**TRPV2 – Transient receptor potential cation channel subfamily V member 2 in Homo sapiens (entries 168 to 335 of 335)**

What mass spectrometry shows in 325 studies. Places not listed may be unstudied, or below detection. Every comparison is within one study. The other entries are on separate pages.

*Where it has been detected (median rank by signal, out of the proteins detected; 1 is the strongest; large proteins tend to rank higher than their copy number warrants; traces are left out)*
- lung	#4300 of 8800 (3 studies, 3100 to 4500)
- leukemic stem/progenitor cells	#4000 of 7800 (1 study)
- white matter	#3800 of 6900 (1 study)
- astrocytes (Homo sapiens with Severe acute respiratory syndrome coronavirus 2)	#3400 of 5600 (1 study)
- pleura	#3400 of 5500 (1 study)
- foreskin fibroblasts	#4300 of 8800 (1 study)
- MV4-11 cells	#3800 of 6700 (5 studies, 1100 to 4400)
- HMy2.C1R cells	#4100 of 7700 (1 study)
- THP-1 macrophages	#3500 of 5600 (3 studies, 3500 to 3700)
- CD34+ hematopoietic stem/progenitor cells	#3900 of 7000 (1 study)
- osteosarcoma cells	#4000 of 7100 (1 study)
- HUVEC	#4400 of 8500 (3 studies, 3800 to 4800)
- astrocytes	#3600 of 5600 (1 study)
- craniopharyngioma	#3500 of 5300 (1 study)
- UT-7 cells	#3800 of 5900 (1 study)
- embryoid bodies	#4800 of 8900 (1 study)
- SET-2 cells	#3900 of 5900 (1 study)
- temporal cortex	#3700 of 5300 (1 study)
- U937 cells	#4300 of 7300 (1 study)
- pancreatic cancer cells	#4000 of 6300 (1 study)
- midbrain organoids	#4000 of 6300 (1 study)
- lentoid bodies	#4800 of 8700 (1 study)
- HepG2 cells	#4300 of 7200 (11 studies, middle half 2500 to 4700)
- MOLM-13 cells	#4500 of 7600 (2 studies, 3900 to 5100)
- MM.1S cells	#4600 of 7600 (2 studies, 4300 to 4800)
- lung tumor	#4000 of 5800 (2 studies, 3200 to 4800)
- cancer cell lines	#4300 of 6600 (1 study)
- mesangial cells	#4400 of 6800 (1 study)
- RC-K8 cells	#4700 of 7800 (1 study)
- Ramos cells	#4400 of 6700 (2 studies, 4100 to 4700)
- SW620 cells	#4900 of 7900 (1 study)
- SK-N-BE(2) cells	#4900 of 7600 (1 study)
- Jurkat cells	#4900 of 7500 (1 study)
- OCI-Ly1 cells	#5100 of 7900 (1 study)
- MDA-MB-468 cells	#6100 of 11000 (1 study)
- OPM-2 cells	#5400 of 8100 (1 study)
- LPS141 cells	#5500 of 8200 (1 study)
- embryonic stem cells	#5800 of 8900 (1 study)
- HCT116 cells	#6100 of 9900 (2 studies, 5900 to 6300)
- colorectal tumor	#6500 of 10000 (1 study)
- HEK293 cells	#7300 of 11000 (1 study)

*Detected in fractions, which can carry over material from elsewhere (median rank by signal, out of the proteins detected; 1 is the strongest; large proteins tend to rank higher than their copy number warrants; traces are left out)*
- L363 cells, cell surface	#27 of 3000 (1 study)
- myeloma cell lines, cell surface	#30 of 850 (1 study)
- EBV B lymphoblastoid cells, cell surface	#71 of 2700 (1 study)
- plasma cells, cell surface	#130 of 3500 (1 study)
- metastatic melanoma tissue, extracellular vesicles	#190 of 6000 (1 study)
- KOPN-8 cells, cell surface	#120 of 2100 (1 study)
- B cells, cell surface	#59 of 380 (1 study)
- AMO-1 cells, cell surface	#160 of 2600 (3 studies, 140 to 170)
- REH cells, cell surface	#150 of 2300 (1 study)
- B cells, cell surface (Homo sapiens with Human gammaherpesvirus 4)	#76 of 410 (1 study)
- ARH-77 cells, cell surface	#210 of 2500 (1 study)
- monocytes, cell surface	#100 of 500 (1 study)
- SEM cells, cell surface	#250 of 2400 (1 study)
- B-ALL cell lines, cell surface	#150 of 750 (1 study)
- CD4+ T cells, cell surface	#120 of 420 (1 study)
- MOLM-14 cells, extracellular vesicles	#320 of 2800 (1 study)
- monocyte-derived macrophages, cell surface	#180 of 890 (1 study)
- vascular smooth muscle cells, extracellular vesicles	#440 of 3900 (1 study)
- BEL-1 cells, cell surface	#360 of 2300 (1 study)
- iPSC-derived cardiac fibroblast matrix, decellularized extracellular matrix	#620 of 5700 (1 study)
- MRC-5 cells, membranes	#440 of 2800 (1 study)
- RS4;11 cells, cell surface	#450 of 2600 (1 study)
- P493-6 cells, membranes	#570 of 2700 (1 study)
- K562 cells, mitochondria insoluble fraction	#640 of 2700 (1 study)
- myoblasts, membranes	#720 of 3000 (1 study)
- fibroblasts, mitochondria	#660 of 2300 (1 study)
- MM.1S cells, cell surface	#780 of 2900 (1 study)
- K562 cells, lysosomes	#1000 of 3700 (1 study)
- fibroblasts, organelles	#1400 of 6700 (1 study)
- fibroblasts, organelles (Homo sapiens with Murine respirovirus)	#1400 of 6700 (1 study)
- neuroblastoma xenograft, plasma membrane	#1300 of 4400 (1 study)
- fibroblasts, nucleus	#1800 of 6600 (1 study)
- fibroblasts, nucleus (Homo sapiens with Murine respirovirus)	#1800 of 6600 (1 study)
- angular gyrus, sarkosyl-insoluble fraction	#2100 of 7500 (1 study)

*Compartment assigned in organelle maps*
- endoplasmic reticulum (UniProt gives cell membrane and cytoplasm)	MRC-5 cells, fibroblasts

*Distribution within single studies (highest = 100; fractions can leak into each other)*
- skin cancer cell lines 100, pleura cancer cell lines 67, haematopoietic and lymphoid cancer cell lines 26, pancreas cancer cell lines 11, down to bone cancer cell lines 5
- hCMEC/D3 cells crude membranes 100, hCMEC/D3 cells plasma membrane 75, HBMEC/ciB cells crude membranes 28, HBMEC/ciB cells plasma membrane 17
- hepatic stellate cells 100, Kupffer cells 45, liver sinusoidal endothelial cells 43
- foreskin fibroblasts 100, embryoid bodies 82, embryonic stem cells 45
- EBV B lymphoblastoid cells cell surface 100, REH cells cell surface 47, KOPN-8 cells cell surface 43, SEM cells cell surface 21, down to TOM-1 cells cell surface 1
- SK-MEL-1 cells 100, SK-MEL-3 cells 80, RPMI-7951 cells 75, SH-4 cells 68, down to A375 cells 20
- TALL-104 cells 100, CCRF-SB cells 67, PEER cells 66, COG-LL-356h cells 45, down to MHH-CALL-2 cells 8
- SU.86.86 cells 100
- iPSC-derived endothelial cells 100, HUVEC 18
- SNU-387 cells 100, HLF cells 60, HuH-6 cells 25, HLE cells 24, down to Huh7 cells 1
- SK-MEL-2 cells 100, K562 cells 63, SK-MEL-147 cells 29, Jurkat cells 10, down to NCI-H1975 cells 6
- PANC-1 cells 100
- K562 cells 100, HepG2 cells 17, Jurkat cells 14, HEK293 cells 4
- SNU-387 cells 100, HLF cells 61, Huh-6 cells 25, HLE cells 24, down to Huh7 cells 1

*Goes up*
- human ASC/TERT1 adipose-derived mesenchymal stem cells carrying an empty vector | osteogenic induction for 14 days vs growth medium (day 0), mock control cells | 5.2x (n=3)
- primary B cells isolated from human peripheral blood and cultured | EBV infection (14 days) vs uninfected | 1.5x (n=3)
- primary B cells isolated from human peripheral blood and cultured | EBV infection (28 days) vs uninfected | 2.1x (n=3)
- embryoid bodies differentiated from human HS980 embryonic stem cells vs human HS980 embryonic stem cells | embryoid body differentiation vs undifferentiated stem cells | 1.7x (n=3)
- CD34-positive hematopoietic stem cells from mobilized peripheral blood of healthy donors, expanded in vitro | 14 days on 3D PDMS scaffolds vs day 0 | 1.6x (n=4)
- human HFF-1 foreskin fibroblasts | HCMV infection (72 h) vs mock, in wild-type cells | 2x (n=4)
- human HT-1080 fibrosarcoma cells | miR-940 overexpression vs control pre-miR transfection | 1.9x (n=4)
- human HT-1080 cells | PSTK knockout vs wild type | 2.2x (n=5)
- human HT-1080 cells | PSTK knockout vs wild type, both treated with BSO | 2.4x (n=5)
- human hiPSC-derived Ngn2-induced neurons vs human hiPSCs | Ngn2-induced neurons (18 days) vs hiPSCs | 5.9x (n=2)
- human iPSC-derived NGN2-induced glial-free excitatory neurons (igNeurons) differentiated from iPSCs | 9 days of differentiation vs undifferentiated iPSCs | quantified only in Day 9 (n=3)
- human iPSC-derived NGN2-induced glial-free excitatory neurons (igNeurons) differentiated from iPSCs | day 15 vs day 9 of differentiation | 1.9x (n=3)
- human iPSC-derived NGN2-induced glial-free excitatory neurons (igNeurons) differentiated from iPSCs | day 40 neurons vs undifferentiated iPSCs | quantified only in Day 40 (n=3)
- human iPSC-derived endothelial cells vs human induced pluripotent stem cells | iPSC-derived endothelial cells (day 21) vs undifferentiated iPSCs | quantified only in iEC (n=3)
- human K562 cells with SNORD127 gene inactivated | PMA vs untreated, in SNORD127-inactivated cells | 1.6x (n=3)
- human K562 cells with SNORD91A gene inactivated | PMA vs untreated, in SNORD91A-inactivated cells | 1.7x (n=4)
- lysosomes isolated by Lyso-IP from human K562 CRISPRi cells (total lysosomal extract) | MYLIP knockdown vs non-targeting control | 1.3x (n=3)
- human K562 chronic myeloid leukemia cells and their imatinib-resistant derivative ImR | imatinib-resistant ImR vs parental K562, both drug-free | 1.8x (n=4)
- membrane proteins from human lung adenocarcinoma cell lines | CL1-5 cell line vs CL1-0 cell line | 1.6x (n=3)
- monocyte-derived myeloid cells from healthy human blood donors vs monocytes from healthy human blood donors | M1 macrophages vs monocytes | 14x (n=3)
- monocyte-derived myeloid cells from healthy human blood donors vs monocytes from healthy human blood donors | M2 macrophages vs monocytes | 23x (n=3)
- human MDA-MB-231 triple-negative breast cancer cells | cisplatin-resistant vs cisplatin-sensitive | 1.6x (n=3)
- Mel-167 circulating melanoma tumor cell line with doxycycline-inducible CTTN shRNA | doxycycline-induced CTTN knockdown vs uninduced | 1.6x (n=3)
- mitochondria isolated from human MOLM-13 Cas9-expressing leukemia cells | COX4I1 sgRNA vs control sgRNA | 1.4x (n=3)
- surface proteins of human monocyte-derived macrophages differentiated in culture from CD14+ blood monocytes | interleukin-4 (M2a polarisation) vs M-CSF-only control | 1.9x (n=2)
- human OMM2.5 uveal melanoma cells expressing Cas9 with a doxycycline-inducible CDS2 sgRNA | doxycycline-induced CDS2 knockout vs DMSO vehicle | 1.6x (n=3)
- human PANC-1 pancreatic cancer cells | PRLX-93936 (500 nM, 10 h) vs DMSO | 1.6x (n=3)
- in vitro differentiated human SGBS adipocytes | 10 µM TBBPA vs DMSO (8 days) | 1.7x (n=4)
- human SK-MEL-2 melanoma cells | CDS2 knockout vs control sgRNA | 1.6x (n=4)
- human SW620 colorectal adenocarcinoma cells vs human SW480 colorectal adenocarcinoma cells | SW620 vs SW480 cells | 1.3x (n=3)
- PMA-differentiated human THP-1 macrophages vs human THP-1 cells | PMA-differentiated M0 macrophages vs undifferentiated THP-1 monocytes | 2.4x (n=3)
- human U1 promonocytic cells latently infected with HIV-1 | prostratin vs untreated | 1.8x (n=3)
- human WI-38 fibroblast cells | aging vs control | 2.2x

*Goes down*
- human C3A hepatocellular carcinoma cells | 3D culture vs 2D culture | 1.8x (n=3)
- cultured human cancer cells carrying mutant p53 R273H | p62 knockdown vs control shRNA | 2.1x (n=2)
- cultured human cancer cells carrying mutant p53 R273H | p53 and p62 double knockdown vs control shRNA | 2x (n=2)
- normal human dermal fibroblasts cultured in vitro | conversion into adipocyte-like cells vs non-converted fibroblasts | 2.7x (n=6)
- human induced pluripotent stem cells 201B7 vs human dermal fibroblasts HDF1388 in culture | iPSC 201B7 vs parental dermal fibroblasts | quantified only in Fibroblasts (n=3)
- decellularized extracellular matrix deposited by iPSC-derived cardiac fibroblasts | pro-fibrotic conditions (no bFGF, higher seeding density) vs control (bFGF) | 2.3x (n=3)
- human K029A melanoma cells | chronic BRAF-inhibitor resistant vs parental, both DMSO-treated | 2x (n=3)
- human K562 cells stably transduced with a lentiviral vector | LIN28A overexpression vs empty vector | 1.4x (n=3)
- fresh-frozen tumour tissue from patients with liver or bile duct cancers | hepatocellular carcinoma vs intrahepatic cholangiocarcinoma on normal liver | 6.1x (n=6)
- lung tissue of non-small cell lung cancer patients | lung tumor vs normal tumor-adjacent tissue | 1.7x (n=25)
- surface proteins of human monocyte-derived macrophages differentiated in culture from CD14+ blood monocytes | interferon gamma (M1 polarisation) vs M-CSF-only control | 1.9x (n=2)
- monocyte-derived myeloid cells from healthy human blood donors | CAF-induced MDSC vs immature dendritic cells | 1.7x (n=3)
- human PSN1 pancreatic cancer cells | JNJ-64619178 plus indisulam (96 h) vs DMSO | 1.7x (n=8)
- in vitro differentiated human SGBS adipocytes | rosiglitazone vs DMSO (8 days) | 1.6x (n=3)
- in vitro differentiated human SGBS adipocytes | 10 µM TBBPS vs DMSO (8 days) | 1.5x (n=4)
- sonicate fluid from arthroplasty components removed at revision surgery from people | periprosthetic joint infection vs non-infectious arthroplasty failure | 2.3x (n=24)
- in vitro stimulated primary human T cells | chronic vs acute stimulation at day 8 | 2.4x (n=3)

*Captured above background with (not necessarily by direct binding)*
- streptavidin pull-downs of biotinylated proteins from human HMC-1.2 mast cell leukemia cells expressing IRE1α-TurboID vs streptavidin pull-downs of biotinylated proteins from human HMC-1.2 mast cell leukemia cells expressing V5-TurboID | IRE1α-TurboID vs V5-TurboID control, both with DMSO | 5.4x (n=3)
- streptavidin pull-downs of biotinylated proteins from human HMC-1.2 mast cell leukemia cells expressing IRE1α-TurboID vs streptavidin pull-downs of biotinylated proteins from human HMC-1.2 mast cell leukemia cells expressing V5-TurboID | IRE1α-TurboID vs V5-TurboID control, both with tunicamycin | 3.6x (n=3)
- pull-downs from human monocytes | anti-AMPD2 pull-down vs IgG control | quantified only in AMPD2 IP (n=3)
- streptavidin pull-downs from human NB4 promyelocytic leukemia cells differentiated with ATRA for 7 days | BirA-KINDLIN3 vs wild type, both with biotin | quantified only in BirA-KINDLIN3 + biotin (n=3)
- streptavidin pull-downs from human cells with doxycycline-induced NRAS Q61R expression after 14 days of senescence induction | 673A-Ald probe pull-down vs DMSO no-probe control | 2.6x (n=4)
- streptavidin pull-downs from human cells with doxycycline-induced NRAS Q61R expression after 14 days of senescence induction | 673A-MA probe pull-down vs DMSO no-probe control | 5.9x (n=4)

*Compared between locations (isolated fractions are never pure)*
- Homo sapiens | cancer-associated fibroblasts vs cancer cell lines | 10x higher (n=3)
- Homo sapiens CD4+ T cells | membrane/organelle fraction vs cytosol, resting cells | 2.8x higher (n=3)
- cortical brain tissue of healthy adult humans | isolated cerebral vessels vs bulk cortical tissue | 2.3x higher (n=4)
- Homo sapiens | cultured fibroblasts vs cultured keratinocytes | quantified only in fibroblasts (n=5)
- Homo sapiens | foreskin fibroblasts vs HS980 embryonic stem cells | 2.1x higher (n=3)
- Homo sapiens foreskin fibroblasts | nuclear vs cytoplasmic fraction, mock-infected | 3.5x higher (n=3)
- Homo sapiens HBMEC/ciB cells | plasma membrane vs crude membrane in HBMEC/ciB cells | 1.6x lower (n=3)
- Homo sapiens plasma membrane | HBMEC/ciB vs hCMEC/D3 plasma membrane | 4.4x lower (n=3)
- Homo sapiens | immortalized HCMEC/D3 cells vs primary HBMVEC | 2.9x higher (n=3)
- Homo sapiens | hepatic stellate cells vs hepatocytes | quantified only in Stellate cells (n=3)
- Homo sapiens | HUVECs vs iPSCs | quantified only in HUVEC (n=3)
- extracellular vesicles from conditioned medium of human Jurkat cells | 30,000 g pellet vs 10,000 g pellet | 1.6x higher (n=3)
- Homo sapiens cell surface | RS4;11 B-ALL cells vs EBV B lymphoblastoid cells | 8.7x lower (n=3)

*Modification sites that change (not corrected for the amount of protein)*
- S3 phosphorylation (Q9Y5S1): primary human monocyte-derived macrophages differentiated in vitro from blood CD14+ monocytes | M2a (M-CSF, then IL-4 and IL-13) vs M1 (GM-CSF, then LPS and IFN-γ) | 6x lower (n=4)
- S3 phosphorylation (Q9Y5S1): human skin-derived mast cells cultured from skin | SCF (30 min) vs untreated | 2x higher (n=3)
- S3 phosphorylation (Q9Y5S1): human skin-derived mast cells cultured from foreskin tissue | SCF (30 min) vs untreated | 2x higher (n=3)
- S7 phosphorylation (Q9Y5S1): primary human monocyte-derived macrophages differentiated in vitro from blood CD14+ monocytes | M2a (M-CSF, then IL-4 and IL-13) vs M1 (GM-CSF, then LPS and IFN-γ) | 5.7x lower (n=4)
- S751 phosphorylation (Q9Y5S1): washed blood platelets from healthy adult volunteers | CRP-XL (10 µg/ml, 5 min) vs resting | 1.3x lower (n=5)
- S751 phosphorylation (Q9Y5S1): differentiated human SGBS adipocytes at day 12 | 2 µM rosiglitazone vs solvent control | quantified only in solvent (n=4)
- S751 phosphorylation (Q9Y5S1): differentiated human SGBS adipocytes at day 12 vs human SGBS preadipocytes | differentiated adipocytes (solvent) vs preadipocytes | quantified only in solvent (n=4)
- T64 phosphorylation (Q9Y5S1): human skin-derived mast cells cultured from skin | SCF (8 min) vs untreated | quantified only in SCF 8 min (n=3)
- T64 phosphorylation (Q9Y5S1): human skin-derived mast cells cultured from foreskin tissue | SCF (8 min) vs untreated | quantified only in SCF 8 min (n=3)